LGMN – Legumain in Homo sapiens [Q99538] (entries 1 to 242 of 726)

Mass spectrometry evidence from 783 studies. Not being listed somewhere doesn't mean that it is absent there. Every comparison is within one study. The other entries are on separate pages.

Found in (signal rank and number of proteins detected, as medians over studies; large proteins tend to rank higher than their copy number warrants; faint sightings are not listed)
- testis — no. 77 of 2000 (1 study)
- semen — no. 140 of 1300 (2 studies, 98 to 180)
- seminal plasma — no. 140 of 780 (1 study)
- microglia — no. 490 of 7200 (1 study)
- endothelial colony forming cells — no. 550 of 8300 (1 study)
- epithelial cells — no. 340 of 2900 (1 study)
- HFF-1 cells (Homo sapiens with Monkeypox virus) — no. 370 of 3000 (1 study)
- circulating osteoprogenitor cells — no. 370 of 2900 (1 study)
- A549-ACE2 cells (Homo sapiens with Severe acute respiratory syndrome-related coronavirus) — no. 520 of 5700 (1 study)
- HPAF-II cells — no. 420 of 2700 (3 studies, 330 to 1700)
- OPM-2 cells — no. 780 of 8100 (1 study)
- monocyte-derived macrophages — no. 600 of 4300 (7 studies, 140 to 1100)
- thyroid — no. 420 of 2000 (2 studies, 220 to 630)
- breast milk — no. 210 of 460 (1 study)
- iPSC-derived macrophages — no. 730 of 5300 (3 studies, 350 to 1100)
- placenta — no. 520 of 2500 (1 study)
- induced hepatocytes — no. 800 of 5900 (1 study)
- metastatic pancreatic ductal adenocarcinoma tumor — no. 870 of 7000 (1 study)
- iPSC-derived astrocytes (Homo sapiens with JC polyomavirus) — no. 920 of 7600 (1 study)
- AMO-1 cells — no. 660 of 3900 (2 studies, 400 to 930)
- iPSC-derived endothelial cells — no. 920 of 6700 (1 study)
- BxPC-3 cells — no. 670 of 3400 (2 studies, 660 to 670)
- intestinal organoid monolayers (Homo sapiens with microbial community) — no. 940 of 6300 (1 study)
- lymph node — no. 540 of 2000 (1 study)
- RPMI-8226 cells — no. 850 of 4900 (3 studies, 180 to 1700)
- astrocytes — no. 920 of 5600 (1 study)
- dermal interstitial fluid — no. 450 of 1300 (1 study)
- Huh7 xenograft tumor (Homo sapiens with Mus musculus) — no. 850 of 4400 (1 study)
- astrocytes (Homo sapiens with Human immunodeficiency virus 1 with Severe acute respiratory syndrome coronavirus 2) — no. 960 of 5600 (1 study)
- AGS cells — no. 940 of 5300 (3 studies, 680 to 1600)
- iPSC-derived microglia — no. 920 of 4800 (4 studies, 370 to 1300)
- urinary bladder — no. 760 of 3100 (2 studies, 120 to 1400)
- carotid atherosclerotic plaque — no. 920 of 4400 (1 study)
- pancreatic ductal adenocarcinoma xenograft (Homo sapiens with Mus musculus) — no. 740 of 2800 (1 study)
- bronchial epithelial cells (Homo sapiens with Severe acute respiratory syndrome coronavirus 2) — no. 1000 of 5400 (1 study)
- RT-112 cells — no. 720 of 2600 (1 study)
- Merkel cell carcinoma xenograft tumor (Homo sapiens with Mus musculus) — no. 1500 of 11000 (1 study)
- iPSC-derived midbrain progenitor cells — no. 1200 of 6700 (1 study)
- astrocytes (Homo sapiens with Severe acute respiratory syndrome coronavirus 2) — no. 1100 of 5600 (1 study)
- aqueous humor — no. 570 of 1500 (2 studies, 530 to 620)
- bronchial epithelial cells (Homo sapiens with Severe acute respiratory syndrome-related coronavirus) — no. 1100 of 5400 (1 study)
- sonicate fluid — no. 790 of 2700 (1 study)
- pancreatic cancer cell lines — no. 900 of 3500 (1 study)
- intestinal epithelial cell monolayers — no. 1100 of 5500 (1 study)
- testicular peritubular cells — no. 790 of 2600 (2 studies, 760 to 810)
- MM.1S cells — no. 1200 of 5400 (7 studies, 550 to 2500)
- Calu-3 cells — no. 1400 of 7400 (2 studies, 1100 to 1600)
- head and neck squamous cell carcinoma tumor — no. 1500 of 9200 (1 study)
- retinal pigment epithelium — no. 1300 of 7100 (1 study)
- decidua — no. 730 of 1900 (1 study)
- patient-derived glioblastoma cells — no. 1100 of 4100 (1 study)
- lung tumor — no. 1300 of 5700 (4 studies, 650 to 4000)
- feces — no. 420 of 610 (1 study)
- colon mucosa — no. 1000 of 3700 (4 studies, 670 to 1300)
- spleen — no. 980 of 3200 (1 study)
- TT cells — no. 1600 of 8100 (1 study)
- kidney tubulointerstitium — no. 1500 of 6800 (1 study)
- prostate — no. 890 of 2500 (1 study)
- aortic endothelial cells — no. 1700 of 8600 (1 study)
- pancreatic cancer cells — no. 1400 of 6300 (1 study)
- EBC-1 cells — no. 1300 of 5000 (2 studies, 580 to 2000)
- synovial membrane — no. 1500 of 7000 (1 study)
- coronary artery endothelial cells — no. 1200 of 3900 (4 studies, 890 to 2100)
- A549-ACE2 cells — no. 1400 of 5400 (2 studies, 590 to 2100)
- H1975 cells — no. 1000 of 3000 (1 study)
- myocardium — no. 1500 of 6000 (1 study)
- adipose-derived stem cells — no. 1100 of 3100 (1 study)
- bronchial epithelial cells — no. 1200 of 3700 (3 studies, 970 to 1700)
- cerebrospinal fluid — no. 630 of 1100 (7 studies, 400 to 1000)
- differentiated neural progenitor cells — no. 1500 of 5900 (1 study)
- macrophages — no. 1200 of 3600 (2 studies, 320 to 2000)
- A549-ACE2 cells (Homo sapiens with Severe acute respiratory syndrome coronavirus 2) — no. 1400 of 5400 (2 studies, 580 to 2300)
- mesenchymal stem cells — no. 1600 of 6300 (3 studies, 1200 to 1600)
- T-REx-293 cells — no. 1900 of 8900 (1 study)
- prostate cancer cells — no. 1800 of 8400 (2 studies, 1800 to 1900)
- endometrium — no. 1300 of 4000 (1 study)
- blood outgrowth endothelial cells — no. 1800 of 8300 (1 study)
- H441 cells — no. 1800 of 7600 (3 studies, 1100 to 1800)
- prostate tumor xenograft — no. 790 of 1500 (1 study)
- uterine fluid — no. 1000 of 2400 (1 study)
- iPSC-derived cardiomyocytes — no. 1600 of 6100 (6 studies, 1200 to 2300)
- LP-1 cells — no. 1900 of 8100 (1 study)
- pancreatic tumor — no. 1500 of 5100 (4 studies, 1200 to 3200)
- visceral adipose tissue — no. 990 of 2300 (3 studies, 740 to 1400)
- BT40 cells — no. 1400 of 4600 (1 study)
- HFF-1 cells — no. 1600 of 6000 (2 studies, 400 to 2900)
- kidney organoids — no. 1300 of 3800 (2 studies, 890 to 1700)
- tear fluid — no. 1100 of 2700 (6 studies, 400 to 1700)
- alveolar type 2 epithelial cells — no. 1100 of 2600 (1 study)
- KM12SM cells — no. 1700 of 6700 (1 study)
- enteroids — no. 1700 of 6300 (1 study)
- ascending colon — no. 1000 of 2300 (1 study)
- sputum — no. 940 of 1900 (2 studies, 780 to 1100)
- lung endothelial cells — no. 2000 of 8500 (1 study)
- cardiac fibroblasts — no. 1200 of 3200 (2 studies, 790 to 1600)
- myoblasts — no. 1300 of 3400 (1 study)
- brain endothelial cells — no. 2000 of 8500 (1 study)
- liver endothelial cells — no. 2000 of 8400 (1 study)
- KM12L4a cells — no. 1600 of 5600 (1 study)
- myoblasts (Homo sapiens with Zika virus) — no. 1300 of 3300 (1 study)
- Calu-3 cells (Homo sapiens with Severe acute respiratory syndrome coronavirus 2) — no. 1900 of 7400 (4 studies, 1100 to 2200)
- kidney cortex — no. 1500 of 4600 (2 studies, 1100 to 1900)
- tear fluid and conjunctival cells — no. 730 of 1100 (1 study)
- cardiac endothelial cells — no. 2100 of 8400 (1 study)
- A431 cells — no. 2000 of 7900 (3 studies, 1800 to 3300)
- mesangial cells — no. 1900 of 6800 (1 study)
- DAOY cells — no. 1800 of 5900 (2 studies, 1200 to 2400)
- kidney endothelial cells — no. 2100 of 8500 (1 study)
- dermal fibroblasts — no. 1800 of 5700 (8 studies, middle half 1200 to 2100)
- lung adenocarcinoma cells — no. 2000 of 7100 (2 studies, 1600 to 2400)
- HUVEC — no. 1900 of 6500 (5 studies, 1700 to 4700)
- femoral artery — no. 1400 of 3600 (1 study)
- MRC-5 cells — no. 1800 of 5900 (1 study)
- aortic valve — no. 1500 of 3800 (1 study)
- HPAC cells — no. 1500 of 4100 (2 studies, 1100 to 1900)
- OE33 cells — no. 1600 of 4600 (2 studies, 1500 to 1800)
- liver — no. 1700 of 4800 (18 studies, middle half 1500 to 2200)
- lentoid bodies — no. 2300 of 8700 (1 study)
- bone marrow mesenchymal stromal cells — no. 1700 of 4800 (2 studies, 1100 to 2300)
- brown adipocytes — no. 1400 of 3100 (1 study)
- colorectal cancer organoids — no. 2000 of 6200 (3 studies, 910 to 3800)
- SD-1 cells — no. 1900 of 5700 (1 study)
- induced pluripotent stem cells — no. 2200 of 7500 (14 studies, middle half 1500 to 3200)
- CuFi-5 cells — no. 1500 of 3700 (1 study)
- KYSE-270 cells — no. 2300 of 8300 (1 study)
- MRC-5 cells (Homo sapiens with Simian adenovirus Y25 with Severe acute respiratory syndrome coronavirus 2) — no. 1900 of 5900 (1 study)
- SCC-25 cells — no. 1400 of 3300 (1 study)
- colon — no. 1700 of 4400 (5 studies, 1400 to 2200)
- ovarian tumor — no. 2200 of 7300 (3 studies, 1300 to 3000)
- foreskin fibroblasts — no. 1400 of 3000 (3 studies, 800 to 2400)
- cultured adipocytes — no. 2000 of 6000 (1 study)
- Ishikawa cells — no. 1900 of 5400 (2 studies, 1100 to 2700)
- blood platelets — no. 1700 of 4100 (1 study)
- cardiac microtissue — no. 1500 of 3300 (1 study)
- SGBS preadipocytes — no. 1300 of 2600 (1 study)
- hESC-derived organoids — no. 2200 of 7200 (1 study)
- high-grade glioma — no. 1800 of 4600 (1 study)
- mitral valve — no. 1400 of 3000 (1 study)
- chorionic villi — no. 1000 of 1500 (1 study)
- SKOV3-IP1 cells — no. 2100 of 6300 (1 study)
- skin fibroblasts — no. 1800 of 4400 (5 studies, 1600 to 2500)
- dental pulp stem cells — no. 1800 of 4400 (1 study)
- HMC3 cells — no. 2400 of 8100 (2 studies, 1200 to 3600)
- NCI-H292 cells — no. 2100 of 6000 (1 study)
- umbilical vein endothelial cells — no. 2100 of 5900 (3 studies, 800 to 2400)
- pheochromocytoma cells — no. 1600 of 3600 (1 study)
- urine — no. 1300 of 2200 (5 studies, 690 to 1700)
- brainstem organoids — no. 1500 of 3000 (1 study)
- iPSC-derived cardiac cells — no. 2300 of 6800 (1 study)
- iPSC-derived myoblasts — no. 2100 of 5700 (1 study)
- breast — no. 2300 of 6600 (2 studies, 1900 to 2600)
- SU.86.86 cells — no. 2500 of 7900 (1 study)
- iPS cells — no. 1800 of 3800 (4 studies, 1400 to 4700)
- proximal tubular epithelial cells — no. 2300 of 6400 (1 study)
- keratinocytes — no. 1800 of 3900 (4 studies, 1200 to 2400)
- N/TERT-1 keratinocytes — no. 2400 of 6900 (1 study)
- osteoblasts — no. 2400 of 7100 (1 study)
- cultured cancer cells — no. 2600 of 8300 (1 study)
- 2102Ep cells — no. 1600 of 3200 (1 study)
- ARPE-19 cells — no. 2300 of 6600 (2 studies, 2200 to 2500)
- trophoblast stem cells — no. 2100 of 5200 (2 studies, 1800 to 2400)
- lung — no. 1700 of 3400 (9 studies, middle half 1300 to 1900)
- kidney — no. 1600 of 3200 (7 studies, 480 to 2200)
- colorectal tumor — no. 2100 of 5100 (4 studies, 1300 to 3300)
- mature monocyte-derived dendritic cells (Homo sapiens with human herpesvirus 2) — no. 1800 of 3800 (1 study)
- AsPC-1 cells — no. 1800 of 4000 (3 studies, 1300 to 2800)
- pancreatic neuroendocrine neoplasm — no. 2500 of 7000 (1 study)
- ChiPS4 cells — no. 1800 of 3900 (1 study)
- mature monocyte-derived dendritic cells (Homo sapiens with human herpesvirus 1) — no. 1800 of 3800 (1 study)
- gastric cancer cell lines — no. 2600 of 7500 (1 study)
- COR-L24 cells — no. 2700 of 8500 (1 study)
- valve interstitial cells — no. 2600 of 7600 (1 study)
- HEK293 Flp-In cells — no. 2700 of 8400 (1 study)
- bone marrow plasma cells — no. 1900 of 3900 (1 study)
- thyroid gland — no. 1900 of 4100 (2 studies, 1200 to 2600)
- skeletal muscle myotubes — no. 1800 of 3600 (1 study)
- osteosarcoma cells — no. 2600 of 7100 (1 study)
- left ventricle myocardium — no. 1600 of 2700 (1 study)
- pancreatic duct-like organoids — no. 2200 of 5200 (2 studies, 2000 to 2400)
- N/TERT keratinocytes — no. 2100 of 4700 (1 study)
- mature monocyte-derived dendritic cells — no. 1900 of 3800 (1 study)
- low-grade serous ovarian carcinoma cell lines — no. 2300 of 5500 (1 study)
- tonsil — no. 1400 of 2200 (1 study)
- medulloblastoma — no. 2600 of 7200 (1 study)
- D283 Med cells — no. 3000 of 9600 (1 study)
- neural progenitor cells — no. 2700 of 7500 (2 studies, 2300 to 3100)
- SNU-C5 cells — no. 2800 of 8000 (1 study)
- BJ-5ta cells — no. 2500 of 6400 (1 study)
- mammary epithelial and breast cancer cell lines — no. 2000 of 4300 (1 study)
- anus — no. 1600 of 2600 (1 study)
- colon goblet cells — no. 2600 of 6800 (1 study)
- urothelial tumoroids — no. 1900 of 3800 (1 study)
- SNU-C5 cells (Homo sapiens with Escherichia coli) — no. 3000 of 9100 (1 study)
- iris — no. 1600 of 2800 (1 study)
- podocytes — no. 1700 of 2900 (1 study)
- pericytes — no. 2500 of 6500 (1 study)
- breast tumor — no. 2200 of 4800 (2 studies, 1800 to 2600)
- SK-HEP-1 cells — no. 1900 of 3600 (1 study)
- QH cells — no. 1900 of 3500 (1 study)
- embryonic stem cells — no. 2700 of 7100 (6 studies, 1600 to 2800)
- monocyte-derived mature dendritic cells (Homo sapiens with Human alphaherpesvirus 2) — no. 2000 of 3900 (1 study)
- right ventricle myocardium — no. 1600 of 2600 (1 study)
- pericytes (Homo sapiens with Severe acute respiratory syndrome coronavirus 2) — no. 2600 of 6500 (1 study)
- HSC-6 cells — no. 1800 of 3200 (1 study)
- pericytes (Homo sapiens with Human immunodeficiency virus 1 with Severe acute respiratory syndrome coronavirus 2) — no. 2600 of 6500 (1 study)
- Panc 10.05 cells — no. 2400 of 5500 (1 study)
- oral squamous cell carcinoma — no. 2200 of 4600 (1 study)
- monocyte-derived mature dendritic cells (Homo sapiens with Human alphaherpesvirus 1) — no. 2000 of 3900 (1 study)
- HepG2 cells — no. 2700 of 6700 (17 studies, middle half 2300 to 3500)
- tumor — no. 2600 of 6200 (1 study)
- platelets — no. 1900 of 3300 (2 studies, 1800 to 2000)
- subcutaneous adipose tissue — no. 2100 of 3900 (3 studies, 1000 to 2100)
- HMEC-1 cells — no. 1900 of 3300 (1 study)
- sperm — no. 2300 of 5000 (3 studies, 890 to 5200)
- heart — no. 2200 of 4300 (2 studies, 2000 to 2300)
- bone marrow mesenchymal stem cells — no. 2800 of 7100 (1 study)
- JJN-3 cells — no. 3000 of 8400 (1 study)
- fibroblasts — no. 2600 of 6000 (4 studies, 1900 to 4200)
- Ewing sarcoma cells — no. 2800 of 7300 (1 study)
- NCH82 cells — no. 1700 of 2600 (1 study)
- embryoid bodies — no. 2800 of 7200 (1 study)
- SW1990 cells — no. 2800 of 7000 (1 study)
- ovarian carcinoma — no. 2200 of 4400 (1 study)
- LS180 cells — no. 3500 of 11000 (1 study)
- synovial fibroblasts — no. 2600 of 6000 (1 study)
- iPSC-derived astrocytes — no. 2800 of 6800 (4 studies, 1300 to 4600)
- colon cancer cells — no. 2600 of 6100 (1 study)
- Hs 578T cells — no. 2600 of 5800 (1 study)
- paraganglioma — no. 2000 of 3500 (1 study)
- jejunal enteroids — no. 2800 of 6700 (1 study)
- Caco-2 cells — no. 2900 of 7100 (2 studies, 2600 to 3200)
- GSC456 glioblastoma stem cells — no. 2900 of 7000 (1 study)
- AC16 cells — no. 2800 of 6500 (2 studies, 2100 to 3400)
- liver metastasis — no. 2900 of 7000 (1 study)
- skin — no. 2300 of 4700 (3 studies, 1400 to 2500)
- NCI-H2030 cells — no. 2600 of 5600 (2 studies, 1400 to 3800)
- patient-derived tumoroids — no. 2800 of 6600 (1 study)
- iPSC-derived retinal pigment epithelium — no. 3000 of 7600 (1 study)
- BEAS-2B cells — no. 2500 of 5200 (2 studies, 870 to 4100)
- ALL-SIL cells — no. 2000 of 3300 (1 study)
- kidney tubules — no. 2400 of 5000 (1 study)
- bile duct — no. 2300 of 4600 (1 study)